**Soluble proteins of 6-day-old Arabidopsis thaliana Col-0 seedlings [1-226 of 1811]**

Wild-type Arabidopsis thaliana (Col-0) seedlings were grown on plates without lincomycin for six days after sowing. They were ground in liquid nitrogen and extracted in a detergent-free buffer, and only the supernatant left after centrifugation was analysed. The work belongs to a study of GUN1, a chloroplast protein that links plastid gene expression to the import and processing of nuclear-encoded chloroplast proteins during cotyledon greening.

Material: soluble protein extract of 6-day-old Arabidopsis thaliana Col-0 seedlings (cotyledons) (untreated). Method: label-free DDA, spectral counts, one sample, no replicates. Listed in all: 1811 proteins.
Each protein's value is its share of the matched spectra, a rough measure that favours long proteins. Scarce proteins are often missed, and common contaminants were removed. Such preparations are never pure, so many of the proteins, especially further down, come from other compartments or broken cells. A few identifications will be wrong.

gene_name	accession	name	amount (ppm)
rbcL	O03042	Ribulose bisphosphate carboxylase large chain	12000
LOS1	Q9ASR1	Elongation factor 2	5100
MS1	O50008	5-methyltetrahydropteroyltriglutamate--homocysteine methyltransferase 1	4900
GLU1	Q9ZNZ7	Ferredoxin-dependent glutamate synthase 1, chloroplastic/mitochondrial	4700
NAI2	Q9LSB4	TSA1-like protein	4100
HSP70-1	P22953	Heat shock 70 kDa protein 1	3800
HSP90-3	P51818	Heat shock protein 90-3	3700
RCA	P10896	Ribulose bisphosphate carboxylase/oxygenase activase, chloroplastic	3200
PETs	Q9SZD6	Polyprotein of EF-Ts, chloroplastic	3200
CHC2	Q0WLB5	Clathrin heavy chain 2	3000
SAHH1	O23255	Adenosylhomocysteinase 1	3000
GAPC2	Q9FX54	Glyceraldehyde-3-phosphate dehydrogenase GAPC2, cytosolic	3000
GLDP1	Q94B78	Glycine dehydrogenase (decarboxylating) 1, mitochondrial	3000
TKL-1	Q8RWV0	Transketolase-1, chloroplastic	3000
ACO3	Q9SIB9	Aconitate hydratase 3, mitochondrial	2900
CLPC1	Q9FI56	Chaperone protein ClpC1, chloroplastic	2800
GLT1	Q9LV03	Glutamate synthase 1 [NADH], chloroplastic	2700
PPC1	Q9MAH0	Phosphoenolpyruvate carboxylase 1	2700
CPN60B1	P21240	Chaperonin 60 subunit beta 1, chloroplastic	2600
HSP90-5	Q9SIF2	Heat shock protein 90-5, chloroplastic	2600
PGK1	Q9LD57	Phosphoglycerate kinase 1, chloroplastic	2600
ENO2	P25696	Bifunctional enolase 2/transcriptional activator	2500
CDC48A	P54609	Cell division control protein 48 homolog A	2400
CPN60A1	P21238	Chaperonin 60 subunit alpha 1, chloroplastic	2400
HSP70-6	Q9STW6	Heat shock 70 kDa protein 6, chloroplastic	2300
PREP1	Q9LJL3	Presequence protease 1, chloroplastic/mitochondrial	2300
atpB	P19366	ATP synthase subunit beta, chloroplastic	2300
SHM1	Q9SZJ5	Serine hydroxymethyltransferase 1, mitochondrial	2300
NSP1	Q9SDM9	Thiohydroximate-O-sulfate sulfur/sulfate-lyase (nitrile-forming) NSP1	2300
GGAT1	Q9LR30	Glutamate--glyoxylate aminotransferase 1	2200
ARP1	P17094	Large ribosomal subunit protein uL3z	2200
METK4	Q9LUT2	S-adenosylmethionine synthase 4	2200
AT9943_LOCUS2029	A0A7G2DSK9	phosphoglucomutase (alpha-D-glucose-1,6-bisphosphate-dependent)	2200
HSP70-14	Q9S7C0	Heat shock 70 kDa protein 14	2200
TUBB5	P29513	Tubulin beta-5 chain	2200
FBA8	Q9LF98	Fructose-bisphosphate aldolase 8, cytosolic	2100
RBCS-2B	P10797	Ribulose bisphosphate carboxylase small subunit 2B, chloroplastic	2100
TUBA2	B9DGT7	Tubulin alpha-2 chain	2100
CICDH	Q9SRZ6	Cytosolic isocitrate dehydrogenase [NADP]	2100
NIR1	Q39161	Ferredoxin--nitrite reductase, chloroplastic	2000
PGM2	Q9M9K1	Probable 2,3-bisphosphoglycerate-independent phosphoglycerate mutase 2	2000
MDH1	P93819	Malate dehydrogenase 1, cytoplasmic	2000
EIF4A1	P41376	Eukaryotic initiation factor 4A-1	2000
A1	P0DH99	Elongation factor 1-alpha 1	2000
SHM4	O23254	Serine hydroxymethyltransferase 4	1900
VHA-A	O23654	V-type proton ATPase catalytic subunit A	1900
GAPB	P25857	Glyceraldehyde-3-phosphate dehydrogenase GAPB, chloroplastic	1900
CPEFG	Q9SI75	Elongation factor G, chloroplastic	1900
ADK1	Q9SF85	Adenosine kinase 1	1900
GLN2	Q43127	Glutamine synthetase, chloroplastic/mitochondrial	1900
BGLU23	Q9SR37	Beta-glucosidase 23	1900
BCA2	P42737	Beta carbonic anhydrase 2, chloroplastic	1900
ALATS	P36428	Alanine--tRNA ligase	1900
UBA1	P93028	Ubiquitin-activating enzyme E1 1	1800
At3g58610	Q05758	Ketol-acid reductoisomerase, chloroplastic	1800
CAT3	Q42547	Catalase-3	1800
MTHFR1	Q9SE60	Methylenetetrahydrofolate reductase (NADH) 1	1800
ALDH11A3	Q1WIQ6	NADP-dependent glyceraldehyde-3-phosphate dehydrogenase	1800
TIG	Q8S9L5	Trigger factor-like protein TIG, Chloroplastic	1800
GLO2	Q9LRS0	Glycolate oxidase 2	1800
CPN60	P29197	Chaperonin CPN60, mitochondrial	1800
RACK1A	O24456	Small ribosomal subunit protein RACK1z	1800
BIP2	Q39043	Heat shock 70 kDa protein BIP2	1800
GRF1	P42643	14-3-3-like protein GF14 chi	1800
ACT7	P53492	Actin-7	1700
MPA1	Q8H0S9	Puromycin-sensitive aminopeptidase	1700
TSN2	Q9FLT0	Ribonuclease TUDOR 2	1700
At4g23670	Q9SUR0	AT4G23670 protein	1700
At1g57720	Q9FVT2	Probable elongation factor 1-gamma 2	1700
ISPG	F4K0E8	4-hydroxy-3-methylbut-2-en-1-yl diphosphate synthase (ferredoxin), chloroplastic	1700
NIT1	P32961	Nitrilase 1	1700
APX1	Q05431	L-ascorbate peroxidase 1, cytosolic	1700
PGD3	Q9FFR3	6-phosphogluconate dehydrogenase, decarboxylating 3, chloroplastic	1700
RPL4A	Q9SF40	Large ribosomal subunit protein uL4z	1600
ASP1	P46643	Aspartate aminotransferase, mitochondrial	1600
LPD2	Q9M5K2	Dihydrolipoyl dehydrogenase 2, mitochondrial	1600
At3g05900	F4J9K9	Neurofilament protein-like protein	1600
OMT1	Q9FK25	Flavone 3'-O-methyltransferase 1	1600
ACO2	Q94A28	Aconitate hydratase 2, mitochondrial	1600
At1g09620	F4I116	Leucine--tRNA ligase, cytoplasmic	1600
HPR	Q9C9W5	Glycerate dehydrogenase HPR, peroxisomal	1600
ACLB-2	Q9FGX1	ATP-citrate synthase beta chain protein 2	1600
CARB	Q42601	Carbamoyl phosphate synthase arginine-specific large chain, chloroplastic	1600
RGP2	Q9LFW1	UDP-arabinopyranose mutase 2	1600
PLDALPHA1	Q38882	Phospholipase D alpha 1	1600
ASP5	P46248	Aspartate aminotransferase, chloroplastic	1600
At1g32060	P25697	Phosphoribulokinase, chloroplastic	1600
AT9943_LOCUS13094	A0A7G2ESI9	glutamate-1-semialdehyde 2,1-aminomutase	1600
PGK3	Q9SAJ4	Phosphoglycerate kinase 3, cytosolic	1600
VHA-B3	Q8W4E2	V-type proton ATPase subunit B3	1600
GDCST	O65396	Aminomethyltransferase, mitochondrial	1600
ICL	P28297	Isocitrate lyase	1500
NADP-ME2	Q9LYG3	NADP-dependent malic enzyme 2	1500
PGI1	Q8H103	Glucose-6-phosphate isomerase 1, chloroplastic	1500
RPN1A	Q9SIV2	26S proteasome non-ATPase regulatory subunit 2 homolog A	1500
MDAR1	Q9LFA3	Monodehydroascorbate reductase 1, peroxisomal	1500
CPN20	O65282	20 kDa chaperonin, chloroplastic	1500
TGG1	P37702	Myrosinase 1	1500
PPC2	Q5GM68	Phosphoenolpyruvate carboxylase 2	1500
PORB	P21218	Protochlorophyllide reductase B, chloroplastic	1500
CCT2	Q940P8	T-complex protein 1 subunit beta	1500
At1g53240	Q9ZP06	Malate dehydrogenase 1, mitochondrial	1500
At5g08670	P83483	ATP synthase subunit beta-1, mitochondrial	1400
ATPA	P92549	ATP synthase subunit alpha, mitochondrial	1400
PED1	Q56WD9	3-ketoacyl-CoA thiolase 2, peroxisomal	1400
THFS	Q9SPK5	Formate--tetrahydrofolate ligase	1400
APM1	Q8VZH2	Aminopeptidase M1	1400
ADG2	P55229	Glucose-1-phosphate adenylyltransferase large subunit 1, chloroplastic	1400
At1g29880	O23627	Glycine--tRNA ligase, mitochondrial 1	1400
At3g55800	P46283	Sedoheptulose-1,7-bisphosphatase, chloroplastic	1400
OASB	P47999	Cysteine synthase, chloroplastic/chromoplastic	1400
AAE3	Q9SMT7	Oxalate--CoA ligase	1400
MDAR5	P92947	Monodehydroascorbate reductase, chloroplastic/mitochondrial	1400
TPP2	F4JVN6	Tripeptidyl-peptidase 2	1400
UGP2	Q9M9P3	UTP--glucose-1-phosphate uridylyltransferase 2	1400
PATL1	Q56WK6	Patellin-1	1400
PDIL1-1	Q9XI01	Protein disulfide isomerase-like 1-1	1400
LAP1	P30184	Leucine aminopeptidase 1	1400
CAD9	P42734	Probable cinnamyl alcohol dehydrogenase 9	1400
MLP28	Q9SSK9	MLP-like protein 28	1400
CAT2	P25819	Catalase-2	1400
PBP1	O04314	PYK10-binding protein 1	1400
At2g20420	O82662	Succinate--CoA ligase [ADP-forming] subunit beta, mitochondrial	1300
GSTF8	Q96266	Glutathione S-transferase F8, chloroplastic	1300
AT9943_LOCUS19111	A0A7G2FEI6	COP9 signalosome complex subunit 3	1300
BIG5	F4IXW2	Brefeldin A-inhibited guanine nucleotide-exchange protein 5	1300
ACO1	Q42560	Aconitate hydratase 1	1300
PGDH1	O49485	D-3-phosphoglycerate dehydrogenase 1, chloroplastic	1300
PCK1	Q9T074	Phosphoenolpyruvate carboxykinase (ATP) 1	1300
AN1_LOCUS22780	A0A654G2K9	TOG domain-containing protein	1300
CAC2	O04983	Biotin carboxylase, chloroplastic	1300
PATL2	Q56ZI2	Patellin-2	1300
RPL1	Q9LY66	Large ribosomal subunit protein uL1c	1300
TS1	Q9S7B5	Threonine synthase 1, chloroplastic	1300
PHS1	Q9LIB2	Alpha-glucan phosphorylase 1	1300
AXS1	Q9ZUY6	UDP-D-apiose/UDP-D-xylose synthase 1	1300
AGT1	Q56YA5	Serine--glyoxylate aminotransferase	1300
HEMB1	Q9SFH9	Delta-aminolevulinic acid dehydratase 1, chloroplastic	1300
CCT4	Q9LV21	T-complex protein 1 subunit delta	1300
OASA1	P47998	Cysteine synthase 1	1200
CCT8	Q94K05	T-complex protein 1 subunit theta	1200
VLN2	O81644	Villin-2	1200
PGMP	Q9SCY0	Phosphoglucomutase, chloroplastic	1200
CCT1	P28769	T-complex protein 1 subunit alpha	1200
ACX1	O65202	Peroxisomal acyl-coenzyme A oxidase 1	1200
GRF10	P48347	14-3-3-like protein GF14 epsilon	1200
AT9943_LOCUS7	A0A7G2DRX4	Pyruvate dehydrogenase E1 component subunit alpha	1200
CTIMC	P48491	Triosephosphate isomerase, cytosolic	1200
GAPA1	P25856	Glyceraldehyde-3-phosphate dehydrogenase GAPA1, chloroplastic	1200
PKP2	Q9FLW9	Plastidial pyruvate kinase 2	1200
LOX1	Q06327	Linoleate 9S-lipoxygenase 1	1200
CSP41B	Q9SA52	Chloroplast stem-loop binding protein of 41 kDa b, chloroplastic	1200
YchF1	Q9SA73	Obg-like ATPase 1	1200
At3g52990	Q94KE3	Pyruvate kinase	1200
ASP2	P46645	Aspartate aminotransferase, cytoplasmic isozyme 1	1200
JAL22	O80950	Jacalin-related lectin 22	1200
RHM1	Q9SYM5	Trifunctional UDP-glucose 4,6-dehydratase/UDP-4-keto-6-deoxy-D-glucose 3,5-epimerase/UDP-4-keto-L-rhamnose-reductase RHM1	1200
ACT2	Q96292	Actin-2	1200
TUFA	Q9ZT91	Elongation factor Tu, mitochondrial	1200
At5g28840	Q93VR3	GDP-mannose 3,5-epimerase	1200
HSP90-7	Q9STX5	Endoplasmin homolog	1200
RPL6B	Q9C9C6	Large ribosomal subunit protein eL6y	1100
UGD2	Q9LIA8	UDP-glucose 6-dehydrogenase 2	1100
RPT1A	Q9SSB5	26S proteasome regulatory subunit 7 homolog A	1100
LTA2	Q9SQI8	Dihydrolipoyllysine-residue acetyltransferase component 4 of pyruvate dehydrogenase complex, chloroplastic	1100
CRT2	Q38858	Calreticulin-2	1100
At2g21390	Q9SJT9	Coatomer subunit alpha-2	1100
IIL1	Q94AR8	3-isopropylmalate dehydratase large subunit, chloroplastic	1100
TIF3A1	Q9LD55	Eukaryotic translation initiation factor 3 subunit A	1100
At4g34450	Q0WW26	Coatomer subunit gamma	1100
CCT7	Q9SF16	T-complex protein 1 subunit eta	1100
RPS5B	P51427	Small ribosomal subunit protein uS7y	1100
RANBP1A	Q9LMK7	Ran-binding protein 1 homolog a	1100
RPS4B	P49204	Small ribosomal subunit protein eS4y	1100
HEMC	Q43316	Porphobilinogen deaminase, chloroplastic	1100
RPL8A	P46286	Large ribosomal subunit protein uL2z	1100
At2g37660	O80934	Uncharacterized protein At2g37660, chloroplastic	1100
CYOP	Q949P2	Probable cytosolic oligopeptidase A	1100
C24_LOCUS11105	A0A5S9X7R7	Probable glutamyl endopeptidase, chloroplastic	1100
RPS3C	Q9FJA6	Small ribosomal subunit protein uS3x	1100
ADH1	P06525	Alcohol dehydrogenase class-P	1100
RPS3AB	Q42262	Small ribosomal subunit protein eS1y	1100
DHAD	Q9LIR4	Dihydroxy-acid dehydratase, chloroplastic	1100
DXR	Q9XFS9	1-deoxy-D-xylulose 5-phosphate reductoisomerase, chloroplastic	1100
METK3	Q9SJL8	S-adenosylmethionine synthase 3	1100
At5g02240	Q94EG6	Uncharacterized protein At5g02240	1100
At1g74260	Q9M8D3	Probable phosphoribosylformylglycinamidine synthase, chloroplastic/mitochondrial	1100
HSP70-10	Q9LDZ0	Heat shock 70 kDa protein 10, mitochondrial	1100
PSBO1	P23321	Oxygen-evolving enhancer protein 1-1, chloroplastic	1100
MDAR2	Q93WJ8	Monodehydroascorbate reductase 2	1100
SQD1	O48917	UDP-sulfoquinovose synthase, chloroplastic	1100
At4g23680	A0A178V4S8	Bet v I/Major latex protein domain-containing protein	1100
RPS16A	Q9SK22	Small ribosomal subunit protein uS9z	1100
CYFBP	Q9MA79	Fructose-1,6-bisphosphatase, cytosolic	1100
MFP2	Q9ZPI5	Peroxisomal fatty acid beta-oxidation multifunctional protein MFP2	1100
CHLI1	P16127	Magnesium-chelatase subunit ChlI-1, chloroplastic	1000
At3g26450	Q9LIN0	Major latex protein, putative	1000
AXX17_At1g09210	A0A178W8C5	Uncharacterized protein	1000
BCA4	Q94CE4	Beta carbonic anhydrase 4	1000
UXS3	Q9FIE8	UDP-glucuronic acid decarboxylase 3	1000
CSP41A	Q9LYA9	Chloroplast stem-loop binding protein of 41 kDa a, chloroplastic	1000
KAS1	P52410	3-oxoacyl-[acyl-carrier-protein] synthase I, chloroplastic	1000
PGM1	O04499	2,3-bisphosphoglycerate-independent phosphoglycerate mutase 1	1000
RFNR1	Q9M0V6	Ferredoxin--NADP reductase, root isozyme 1, chloroplastic	1000
ALDH10A8	Q9S795	Aminoaldehyde dehydrogenase ALDH10A8, chloroplastic	1000
ACCT2	Q8S4Y1	Acetyl-CoA acetyltransferase 2	1000
ACLA-1	Q9SGY2	ATP-citrate synthase alpha chain protein 1	1000
HEME2	O22886	Uroporphyrinogen decarboxylase 2, chloroplastic	1000
ADH2	Q96533	Alcohol dehydrogenase class-3	1000
TIM	Q9SKP6	Triosephosphate isomerase, chloroplastic	1000
GDH2	Q38946	Glutamate dehydrogenase 2	1000
GWD1	Q9SAC6	Alpha-glucan water dikinase 1, chloroplastic	1000
AKHSDH1	Q9SA18	Bifunctional aspartokinase/homoserine dehydrogenase 1, chloroplastic	1000
TSN1	Q8VZG7	Ribonuclease TUDOR 1	1000
APS1	Q9LIK9	ATP sulfurylase 1, chloroplastic	1000
At1g60710	Q93ZN2	Probable aldo-keto reductase 4	1000
CCT3	Q84WV1	T-complex protein 1 subunit gamma	1000
IAR4	Q8H1Y0	Pyruvate dehydrogenase E1 component subunit alpha-2, mitochondrial	990
At3g62120	Q9M1R2	Proline--tRNA ligase, cytoplasmic	990
FBA3	Q9ZU52	Fructose-bisphosphate aldolase 3, chloroplastic	990
PFP-ALPHA1	Q9SYP2	Pyrophosphate--fructose 6-phosphate 1-phosphotransferase subunit alpha 1	990
GDI2	O24653	Guanosine nucleotide diphosphate dissociation inhibitor 2	990
TWN2	P93736	Valine--tRNA ligase, mitochondrial 1	990
EMB3003	Q9C8P0	Dihydrolipoyllysine-residue acetyltransferase component 5 of pyruvate dehydrogenase complex, chloroplastic	990
RBCS-1A	P10795	Ribulose bisphosphate carboxylase small subunit 1A, chloroplastic	990
CSY4	P20115	Citrate synthase 4, mitochondrial	990

Rubisco large subunit and Rubisco activase rank near the top, with enzymes of photorespiration (glycine dehydrogenase, serine hydroxymethyltransferase, glutamate–glyoxylate aminotransferase) and nitrogen assimilation (ferredoxin-dependent glutamate synthase, nitrite reductase, chloroplast glutamine synthetase). Cytosolic and chloroplast chaperones (HSP70, HSP90, Cpn60, ClpC1) and the ER-body β-glucosidase BGLU23, typical of young seedlings, are also prominent. Because the extract holds only soluble proteins and abundance comes from spectral counts, thylakoid membrane proteins are under-represented and large proteins tend to rank higher.